**LOC100796147, Proteasome subunit alpha type in Glycine max**

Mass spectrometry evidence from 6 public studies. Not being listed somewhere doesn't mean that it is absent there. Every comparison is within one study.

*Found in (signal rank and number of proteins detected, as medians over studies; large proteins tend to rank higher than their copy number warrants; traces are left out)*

• root	rank 220 of 5500 (1 study)
• radicle	rank 180 of 3100 (1 study)
• tempeh (microbial community with Glycine max)	rank 340 of 1100 (1 study)
• miso (microbial community with Glycine max)	rank 380 of 1200 (1 study)
• leaf	rank 430 of 1400 (2 studies, 400 to 470)
• leaf (Glycine max with Tetranychus urticae)	rank 440 of 840 (1 study)
• alternative protein food	rank 1000 of 4300 (1 study)